**Signal transducer and activator of transcription (stat1a), Danio rerio [O93598]**

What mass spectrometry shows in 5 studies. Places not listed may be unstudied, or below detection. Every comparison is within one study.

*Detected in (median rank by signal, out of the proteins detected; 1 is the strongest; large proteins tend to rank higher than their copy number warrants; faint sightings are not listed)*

• atrium  #1500 of 5300 (1 study)
• ventricle  #1600 of 5000 (1 study)
• sperm  #1500 of 4700 (1 study)
• larval trunk  #1900 of 6800 (1 study)
• liver  #2300 of 5200 (1 study)
• PAC2 cells  #3900 of 6400 (1 study)

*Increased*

• day 14 (stationary phase) vs day 8 (exponential phase) — zebrafish PAC2 embryonic cell line cultured cells — 2.3-fold (n=4)
• day 28 (late stationary phase) vs day 4 (early exponential phase) — zebrafish PAC2 embryonic cell line cultured cells — 3.1-fold (n=3)
• day 18 (early stationary phase) vs day 7 (mid-exponential phase) — zebrafish PAC2 embryonic cell line cultured cells — 1.6-fold (n=3)